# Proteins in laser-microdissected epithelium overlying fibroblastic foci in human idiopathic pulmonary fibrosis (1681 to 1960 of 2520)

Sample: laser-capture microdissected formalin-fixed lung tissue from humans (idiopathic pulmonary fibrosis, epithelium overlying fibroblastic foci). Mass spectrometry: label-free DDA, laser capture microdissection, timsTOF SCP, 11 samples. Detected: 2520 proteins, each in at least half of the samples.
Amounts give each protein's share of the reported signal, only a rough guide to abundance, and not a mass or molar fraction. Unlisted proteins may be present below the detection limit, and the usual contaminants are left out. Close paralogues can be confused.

NEK9: 40 ppm; ROCK2: 40 ppm; ATP8B1: 40 ppm; MUC4: 40 ppm; PTPN23: 40 ppm; HACD3: 40 ppm; M6PR: 40 ppm; RER1: 40 ppm; SNX6: 39 ppm; ZMPSTE24: 39 ppm; RSU1: 39 ppm; VPS16: 39 ppm; FKBP15: 39 ppm; HINT2: 39 ppm; TMED7: 39 ppm; ACAA1: 39 ppm; PLEKHA5: 39 ppm; PFKFB2: 39 ppm; ACOT13: 39 ppm; AZU1: 39 ppm; DAP: 39 ppm; NKX2-1: 39 ppm.
SNAP23: 39 ppm; SFTPC: 38 ppm; CAMP: 38 ppm; TMEM245: 38 ppm; YIF1A: 38 ppm; PAFAH1B1: 38 ppm; MRC2: 38 ppm; IL36G: 38 ppm; MUCL1: 38 ppm; NASP: 38 ppm; EIF4B: 38 ppm; FKBP2: 38 ppm; NDUFA4: 38 ppm; NDUFS2: 38 ppm; PAICS: 38 ppm; AKAP13: 38 ppm; SF3A3: 38 ppm; PGAM5: 38 ppm; SORBS1: 38 ppm; RNF213: 38 ppm; PSMD7: 38 ppm; RRAS: 38 ppm.
SKP1: 38 ppm; PRKRA: 38 ppm; ADPGK: 37 ppm; SPTLC1: 37 ppm; EMC1: 37 ppm; PSAPL1: 37 ppm; DCLK1: 37 ppm; MGP: 37 ppm; DHRS7B: 37 ppm; RPRD1B: 37 ppm; GCDH: 37 ppm; ARFGAP2: 37 ppm; PLLP: 37 ppm; MCCC2: 37 ppm; FAM83H: 37 ppm; RDH11: 37 ppm; RHOG: 37 ppm; GALK1: 37 ppm; IGKV2-24: 36 ppm; ERAP2: 36 ppm; PLPBP: 36 ppm; SERPINB5: 36 ppm.
GET3: 36 ppm; DPM1: 36 ppm; DPT: 36 ppm; VPS28: 36 ppm; HOOK3: 36 ppm; GPS1: 36 ppm; FXR1: 36 ppm; PPP1R12C: 36 ppm; KLC4: 36 ppm; RANGAP1: 36 ppm; BTF3L4: 36 ppm; DEK: 35 ppm; PMPCB: 35 ppm; NDUFA2: 35 ppm; CHMP4A: 35 ppm; C1S: 35 ppm; MGST3: 35 ppm; RAB25: 35 ppm; CSTF2: 35 ppm; REXO2: 35 ppm; DUSP14: 35 ppm; RELA: 35 ppm.
EXOC4: 35 ppm; RPS29: 35 ppm; STIM1: 35 ppm; SMU1: 35 ppm; SHMT1: 35 ppm; SARS1: 35 ppm; TNPO1: 35 ppm; SCRN1: 35 ppm; TKFC: 35 ppm; PURB: 35 ppm; LHPP: 35 ppm; ACSS3: 35 ppm; GCA: 34 ppm; CLIC5: 34 ppm; MAP1B: 34 ppm; FKBP9: 34 ppm; COPS3: 34 ppm; SLC2A1: 34 ppm; DHRS1: 34 ppm; DDX19A: 34 ppm; EXOSC3: 34 ppm; UFC1: 34 ppm.
CLPTM1: 34 ppm; SDCBP: 34 ppm; TXNDC12: 34 ppm; EVL: 34 ppm; GALNT7: 34 ppm; ABCD3: 34 ppm; FBP2: 34 ppm; XPO7: 34 ppm; MAPK3: 34 ppm; SEC23IP: 34 ppm; ARHGEF1: 34 ppm; HIGD1A: 34 ppm; ARSA: 34 ppm; LPCAT3: 34 ppm; UCHL3: 33 ppm; ENO2: 33 ppm; UBE4A: 33 ppm; NSUN2: 33 ppm; GPAA1: 33 ppm; PRG3: 33 ppm; OSGEP: 33 ppm; MARCKS: 33 ppm.
SUCLG1: 33 ppm; BASP1: 33 ppm; CTBP2: 33 ppm; STAT3: 33 ppm; ACOT7: 33 ppm; RTN3: 33 ppm; PRPS1: 33 ppm; STARD10: 33 ppm; PMVK: 32 ppm; QPCT: 32 ppm; CHMP1A: 32 ppm; RPA2: 32 ppm; PRR12: 32 ppm; ELOB: 32 ppm; NDUFB10: 32 ppm; TMEM30A: 32 ppm; OSTF1: 32 ppm; APOO: 32 ppm; CORO7: 32 ppm; MMP14: 32 ppm; POLR2E: 32 ppm; PRKCD: 32 ppm.
POLDIP3: 32 ppm; DHRS4: 32 ppm; BAIAP2L1: 32 ppm; PNN: 32 ppm; HDGFL2: 32 ppm; SEPHS1: 32 ppm; TJP3: 32 ppm; PNPLA6: 31 ppm; SUPT6H: 31 ppm; AGPAT2: 31 ppm; CEACAM5: 31 ppm; KGD4: 31 ppm; ITPRID2: 31 ppm; MYEF2: 31 ppm; SVIL: 31 ppm; SNRPA1: 31 ppm; VTA1: 31 ppm; PAPSS2: 31 ppm; SCGB1A1: 31 ppm; NME2: 31 ppm; ITGB6: 31 ppm; PRCP: 31 ppm.
CLC: 31 ppm; PSMD6: 31 ppm; HMGB2: 31 ppm; C6orf132: 31 ppm; SQSTM1: 31 ppm; VDAC3: 31 ppm; CHMP2B: 31 ppm; EIF1AY: 31 ppm; AIP: 31 ppm; NUDT21: 31 ppm; AHSG: 30 ppm; NDUFB6: 30 ppm; THRAP3: 30 ppm; ITPR2: 30 ppm; ATP5MG: 30 ppm; TMTC3: 30 ppm; UPP1: 30 ppm; MARCKSL1: 30 ppm; XRN2: 30 ppm; TTLL12: 30 ppm; IDH3G: 30 ppm; ZNF185: 30 ppm.
STEAP4: 30 ppm; GAS2L2: 30 ppm; OGFR: 30 ppm; RAB8A: 30 ppm; ADRM1: 30 ppm; DMTN: 30 ppm; HACD2: 30 ppm; EIF3D: 29 ppm; TP53I3: 29 ppm; LYPLA2: 29 ppm; NBAS: 29 ppm; HNRNPH2: 29 ppm; H2BC18: 29 ppm; CC2D1A: 29 ppm; MAOB: 29 ppm; IGF2BP2: 29 ppm; YOD1: 29 ppm; SEC24D: 29 ppm; EIF3G: 29 ppm; RPL17: 29 ppm; SRRT: 29 ppm; CLINT1: 29 ppm.
ACSL3: 29 ppm; ERMP1: 29 ppm; RANBP1: 29 ppm; EIF4G2: 29 ppm; H2BC20P: 29 ppm; EIF2B4: 28 ppm; PRPF31: 28 ppm; NUP133: 28 ppm; ABI1: 28 ppm; BAG3: 28 ppm; EIF2S2: 28 ppm; PAWR: 28 ppm; BAIAP2: 28 ppm; CTSL: 28 ppm; PRF1: 28 ppm; CD209: 28 ppm; KPNA3: 28 ppm; SUN2: 28 ppm; PKD2: 28 ppm; PREB: 28 ppm; TOR1B: 27 ppm; TTR: 27 ppm.
RANBP3: 27 ppm; BZW1: 27 ppm; DNAJC7: 27 ppm; TOR1A: 27 ppm; LNPEP: 27 ppm; PRPSAP2: 27 ppm; RAB13: 27 ppm; NIF3L1: 27 ppm; DSC2: 27 ppm; SH3GLB2: 27 ppm; LNPK: 27 ppm; PGM5: 27 ppm; LGALSL: 27 ppm; IVL: 27 ppm; TUBB2B: 27 ppm; NOP56: 27 ppm; ACSL4: 27 ppm; RPL37A: 27 ppm; NIT1: 27 ppm; IGHV5-51: 27 ppm; KIF13B: 27 ppm; AP1S1: 27 ppm.
LUC7L3: 27 ppm; ATP5PF: 27 ppm; TRIM2: 26 ppm; NUDT5: 26 ppm; FKBP3: 26 ppm; CRACDL: 26 ppm; UBAP2L: 26 ppm; TMED2: 26 ppm; TAPBP: 26 ppm; AHCYL2: 26 ppm; MYO1E: 26 ppm; QNG1: 26 ppm; ZZEF1: 26 ppm; PPP1R18: 26 ppm; CIMAP1B: 26 ppm; JPT1: 26 ppm.